Ube2v2 – Ubiquitin-conjugating enzyme E2 variant 2 in Mus musculus (entries 1 to 166 of 332)

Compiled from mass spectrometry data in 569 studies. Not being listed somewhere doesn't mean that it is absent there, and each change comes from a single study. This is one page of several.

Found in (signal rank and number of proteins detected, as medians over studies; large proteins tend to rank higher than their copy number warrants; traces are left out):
* midbrain	#81 of 5100 (1 study)
* pancreatic epithelial cells	#140 of 5400 (1 study)
* intestine	#190 of 7600 (3 studies, 180 to 2000)
* mast cells	#200 of 6600 (1 study)
* pancreatic cancer cells	#210 of 7100 (1 study)
* inhibitory forebrain neurons	#160 of 3800 (1 study)
* stomach	#320 of 7700 (3 studies, 280 to 480)
* olfactory bulb	#280 of 5200 (2 studies, 160 to 390)
* Paneth cells	#280 of 4600 (1 study)
* ovary	#360 of 6900 (2 studies, 140 to 570)
* adipose tissue	#350 of 6500 (1 study)
* C2C12 cells	#370 of 7200 (1 study)
* Paneth cells (Mus musculus with Salmonella enterica)	#300 of 4600 (1 study)
* dentate gyrus granule cell layer	#270 of 3700 (1 study)
* pluripotent stem cells	#380 of 7000 (1 study)
* large intestine	#400 of 7300 (1 study)
* spleen	#410 of 7500 (9 studies, middle half 270 to 1100)
* hippocampal CA pyramidal cell layer	#290 of 3800 (1 study)
* round spermatids	#380 of 6100 (2 studies, 340 to 430)
* oocytes and preimplantation embryos	#260 of 2600 (1 study)
* lung adenocarcinoma cells	#390 of 5500 (1 study)
* spermatocytes	#450 of 7000 (1 study)
* aorta	#370 of 4400 (3 studies, 320 to 900)
* GT1-7 cells	#350 of 3700 (1 study)
* Hepa 1-6 cells	#510 of 7800 (1 study)
* gonadal white adipocytes	#520 of 7600 (1 study)
* subcutaneous white adipose tissue	#480 of 6100 (3 studies, 190 to 2400)
* hepatoma cells	#580 of 8600 (1 study)
* gonadal adipose tissue	#500 of 6400 (1 study)
* intestinal crypts	#400 of 4100 (1 study)
* small intestine	#510 of 6000 (2 studies, 390 to 620)
* type II pneumocytes	#270 of 1600 (1 study)
* morula	#460 of 4300 (2 studies, 440 to 480)
* spinal cord	#420 of 3400 (4 studies, 160 to 730)
* granulosa cells	#420 of 3200 (1 study)
* cerebellum	#500 of 4500 (10 studies, middle half 240 to 780)
* ventral tegmental area	#430 of 3200 (1 study)
* nucleus accumbens	#460 of 3600 (2 studies, 250 to 660)
* rectus femoris muscle	#400 of 2700 (1 study)
* frontal cortex	#570 of 5400 (2 studies, 460 to 680)
* neural retina	#610 of 6200 (2 studies, 190 to 1000)
* IMG microglial cells	#700 of 7700 (2 studies, 660 to 740)
* testis	#600 of 5500 (8 studies, middle half 350 to 840)
* spinal cord macrophages	#760 of 8400 (1 study)
* quadriceps muscle	#490 of 3100 (3 studies, 410 to 530)
* reprogrammed hepatocytes	#550 of 3800 (1 study)
* hypothalamus	#650 of 5000 (8 studies, middle half 300 to 990)
* Th2 cells	#790 of 7200 (2 studies, 730 to 860)
* LM3 cells	#710 of 5800 (1 study)
* Pfa1 embryonic fibroblasts	#420 of 1900 (1 study)
* intestinal epithelial cells	#820 of 7300 (1 study)
* medial prefrontal cortex	#480 of 2400 (1 study)
* skeletal muscle	#580 of 3500 (12 studies, middle half 270 to 910)
* brainstem	#690 of 5000 (2 studies, 260 to 1100)
* heart	#660 of 4500 (16 studies, middle half 520 to 1200)
* colon (Mus musculus with Citrobacter rodentium)	#680 of 4700 (1 study)
* late 2-cell embryo	#720 of 5200 (2 studies, 400 to 1100)
* 8-cell embryo	#630 of 3900 (2 studies, 430 to 820)
* 4-cell embryo	#630 of 3600 (2 studies, 440 to 820)
* E0771 cells	#820 of 6000 (1 study)
* tibialis anterior muscle	#460 of 1900 (2 studies, 380 to 540)
* spleen T cells	#610 of 3300 (1 study)
* hematopoietic progenitor cells	#870 of 6600 (1 study)
* late 1-cell embryo	#770 of 5200 (2 studies, 470 to 1100)
* NCU10K cells	#640 of 3600 (1 study)
* spinal cord neural stem cells	#790 of 5400 (1 study)
* head	#830 of 5800 (1 study)
* MII oocytes	#790 of 5200 (2 studies, 480 to 1100)
* skin fibroblasts	#800 of 5400 (1 study)
* gastruloids	#820 of 5000 (1 study)
* hippocampus	#770 of 4300 (34 studies, middle half 370 to 1500)
* back skin	#710 of 3600 (1 study)
* iKras PDAC cells	#840 of 5100 (1 study)
* blastocyst	#780 of 4300 (4 studies, 540 to 1300)
* cortical neurons (Mus musculus with West Nile virus)	#840 of 4800 (1 study)
* striatum	#840 of 4700 (11 studies, middle half 370 to 1200)
* T-cell blasts	#790 of 4100 (1 study)
* bone marrow pro/pre-B cells	#790 of 4200 (1 study)
* cortical cultures	#670 of 2700 (2 studies, 330 to 1000)
* superior mesenteric artery	#640 of 2400 (1 study)
* embryonic stem cells	#920 of 4900 (20 studies, middle half 720 to 1900)
* bone marrow	#880 of 4400 (4 studies, 200 to 1600)
* mixed forebrain culture	#760 of 3300 (1 study)
* brain	#940 of 5000 (38 studies, middle half 490 to 1700)
* Ba/F3 cells	#960 of 4900 (3 studies, 840 to 2900)
* cortical neurons	#1000 of 5400 (7 studies, 200 to 3300)
* cortical cultures (Mus musculus with Human alphaherpesvirus 1)	#900 of 4100 (1 study)
* retina	#990 of 4600 (10 studies, middle half 340 to 1200)
* embryo	#1100 of 5400 (2 studies, 800 to 1400)
* muscle stem cells	#1100 of 5900 (2 studies, 490 to 1800)
* immortalized bone marrow-derived macrophages	#970 of 3900 (4 studies, 380 to 2500)
* alveolar type 2 cells	#950 of 3700 (1 study)
* diaphragm	#1200 of 6100 (1 study)
* spermatogonia	#1300 of 5900 (2 studies, 940 to 1600)
* small cell lung cancer cells	#1200 of 5700 (1 study)
* LLC cells	#1200 of 5500 (1 study)
* cultured hippocampal neurons	#1100 of 4400 (1 study)
* MIN6 cells	#1300 of 5600 (2 studies, 1100 to 1500)
* mammary tumor cells	#910 of 2800 (2 studies, 160 to 1700)
* embryonic cerebral cortex	#1400 of 6200 (2 studies, 1100 to 1600)
* macrophages	#1300 of 5500 (2 studies, 570 to 2000)
* sciatic nerve	#1400 of 6400 (5 studies, 1100 to 2900)
* oocytes	#740 of 1700 (5 studies, 330 to 2300)
* blood myeloid cells	#1400 of 6000 (1 study)
* KPK cells	#1100 of 3700 (1 study)
* hippocampal graft (Homo sapiens with Mus musculus)	#1600 of 7600 (1 study)
* hepatocytes	#1200 of 3900 (3 studies, 360 to 2100)
* activated splenocytes	#1400 of 5000 (1 study)
* lung	#1500 of 5800 (15 studies, middle half 380 to 3000)
* microglia	#1500 of 6300 (7 studies, 280 to 2400)
* glomerulus	#1700 of 7400 (2 studies, 740 to 2600)
* BMA3.1A7 cells	#1400 of 5500 (1 study)
* reticulocytes	#870 of 2000 (1 study)
* bone marrow-derived dendritic cells (Mus musculus with Murine coronavirus)	#1000 of 2600 (1 study)
* Purkinje cells	#1000 of 2600 (1 study)
* kidney	#1600 of 6600 (12 studies, middle half 550 to 2900)
* RAW264.7 cells	#1400 of 5300 (3 studies, 1300 to 1900)
* mIMCD-3 cells	#1400 of 5100 (2 studies, 320 to 2500)
* soleus muscle	#1400 of 4800 (5 studies, 560 to 2700)
* muscle-tendon junction	#1200 of 3400 (1 study)
* CD8+ T cells	#1700 of 6700 (12 studies, middle half 780 to 3700)
* peripheral nerve	#1100 of 2900 (1 study)
* 2-cell embryo	#990 of 2200 (1 study)
* gastric epithelial cells	#1400 of 4400 (1 study)
* gastrocnemius muscle	#1200 of 3400 (5 studies, 520 to 1800)
* B16 cells	#1600 of 5600 (1 study)
* primary hepatocytes	#1500 of 4900 (2 studies, 560 to 2500)
* cortical GFP-negative cells	#1400 of 3900 (2 studies, 650 to 2100)
* motor cortex	#1000 of 2100 (1 study)
* activated B cells	#2000 of 7800 (2 studies, 490 to 3500)
* full-grown oocytes	#1100 of 2200 (1 study)
* liver	#1700 of 5300 (57 studies, middle half 920 to 2600)
* colon	#1600 of 4400 (8 studies, middle half 540 to 2800)
* spinal cord stem cell cultures	#1600 of 4900 (1 study)
* primary myoblasts	#1800 of 6000 (1 study)
* C2C12 myotubes	#1400 of 3700 (4 studies, 94 to 3600)
* 1-cell embryo	#1200 of 2500 (1 study)
* forepaw	#1400 of 3500 (1 study)
* epididymal white adipose tissue	#1800 of 5500 (4 studies, 930 to 2800)
* cerebral cortex	#1700 of 5000 (13 studies, middle half 1300 to 3100)
* thoracic aorta	#2200 of 7900 (1 study)
* jejunum	#2200 of 7600 (2 studies, 570 to 3800)
* embryonic fibroblasts	#1900 of 5500 (21 studies, middle half 860 to 2400)
* dentate gyrus	#1700 of 4700 (1 study)
* Pfa1 cells	#1600 of 4100 (1 study)
* muscle satellite cells	#1300 of 2700 (1 study)
* CLU177 cells	#1700 of 4100 (1 study)
* NIH-3T3 cells	#1800 of 4600 (6 studies, 530 to 3100)
* fibroblasts	#2300 of 7900 (1 study)
* marginal zone B cells	#1800 of 4900 (1 study)
* splenic marginal zone B cells	#1800 of 4900 (1 study)
* cortex	#1700 of 4200 (3 studies, 110 to 1900)
* dorsal root ganglion	#2500 of 8800 (2 studies, 2300 to 2600)
* T cells	#2100 of 6100 (3 studies, 1600 to 3000)
* corpus callosum	#1900 of 5100 (2 studies, 350 to 3500)
* lymph node T cells	#2200 of 7000 (1 study)
* CD4+ T cells	#2300 of 7100 (7 studies, 320 to 3400)
* NSC-34 cells	#2200 of 6300 (1 study)
* bone marrow-derived macrophages (Mus musculus with Mycobacterium avium)	#1300 of 2100 (1 study)
* neocortex	#2000 of 5100 (1 study)
* BV-2 cells	#2400 of 7100 (2 studies, 1800 to 2900)
* Th17 cells	#1900 of 4600 (2 studies, 1600 to 2200)
* heart left ventricle	#2000 of 4600 (2 studies, 1700 to 2200)
* induced regulatory T cells	#1800 of 3800 (1 study)
* brain endothelial cells	#2100 of 4900 (4 studies, 1500 to 4100)
* B cells	#2300 of 6000 (3 studies, 2200 to 5200)